Title: Pseudomonas aeruginosa PA14_11290, Putative permease

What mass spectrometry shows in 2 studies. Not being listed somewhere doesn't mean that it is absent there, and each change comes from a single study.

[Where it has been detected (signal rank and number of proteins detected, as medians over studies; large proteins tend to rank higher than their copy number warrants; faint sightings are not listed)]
cultured cells  #1600 of 3400 (2 studies, 820 to 2400)

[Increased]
10 µM calprotectin vs untreated — Pseudomonas aeruginosa PA14 cells grown in metal-replete chemically defined medium — 2.4× (n=5)

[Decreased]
nutrient-replete growth vs 48 h nitrogen starvation — Pseudomonas aeruginosa UCBPP-PA14 cells in MOPS minimal medium — 2.2× (n=4)